Polar metabolites by HILIC in cooked beef from pasture-finished versus grain-finished Black Angus cattle

Deep pectoral muscle from Black Angus cattle finished either on rangeland forage or on grain in a feedlot was cooked as patties and profiled by untargeted HILIC LC-MS/MS in negative ion mode, which captures sugars, polyols and small organic acids. The pasture-finished animals were also older and were raised and slaughtered in a different region.

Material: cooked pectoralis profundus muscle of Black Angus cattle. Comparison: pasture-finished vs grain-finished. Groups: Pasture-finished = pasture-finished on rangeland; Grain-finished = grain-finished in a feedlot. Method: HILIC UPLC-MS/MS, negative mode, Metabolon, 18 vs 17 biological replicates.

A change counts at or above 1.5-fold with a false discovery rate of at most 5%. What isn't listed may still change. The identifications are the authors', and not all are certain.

Of 96 compounds compared, 11 were higher and 13 lower in “Pasture-finished” than in “Grain-finished”.

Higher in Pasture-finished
molecule,factor,replicates agreeing,q
2-Ketogluconic acid,5.9x,15/18,2e-06
Imidazoleacetic acid,4.6x,18/18,2e-18
Glycerol 2-phosphate,2.4x,18/18,1e-07
Orotic acid,2.1x,16/18,1e-05
Arabinose,2x,17/18,5e-05
Gluconic acid,1.9x,18/18,1e-05
Ribitol,1.7x,18/18,2e-08
"2,3-Dihydroxyisovaleric acid",1.7x,16/18,0.0002
2-Hydroxyglutaric acid,1.6x,16/18,0.004
Erythritol,1.5x,16/18,0.0002
myo-Inositol,1.5x,17/18,6e-05

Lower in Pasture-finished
compound,factor,replicates agreeing,q
Phenylpyruvic acid,3.4x,18/18,4e-07
Maleic acid,2.7x,18/18,2e-08
Fumaric acid,2.5x,17/18,4e-07
UDP-N-acetylglucosamine or UDP-N-acetylgalactosamine,2.3x,18/18,1e-05
"2,3-Dihydroxy-2-methylbutyric acid",2.3x,18/18,4e-07
Ribose,2.1x,18/18,4e-10
3-Hydroxy-2-ethylpropionic acid,2x,18/18,0.0006
UMP,1.9x,16/18,0.005
3-Hydroxyhexanoic acid,1.8x,18/18,2e-05
CDP-ethanolamine,1.7x,17/18,0.0002
2-Hydroxyadipic acid,1.6x,17/18,0.0002
Sedoheptulose 7-phosphate,1.6x,18/18,6e-05
Ribose 1-phosphate,1.5x,17/18,0.002

Higher 2-ketogluconic acid, gluconic acid, arabinose and polyols such as ribitol and erythritol in pasture-finished beef may reflect plant-derived or microbial sugar acids in a forage diet. Fumaric acid, ribose, UMP and sedoheptulose 7-phosphate are lower. Age and origin differ between the groups along with diet.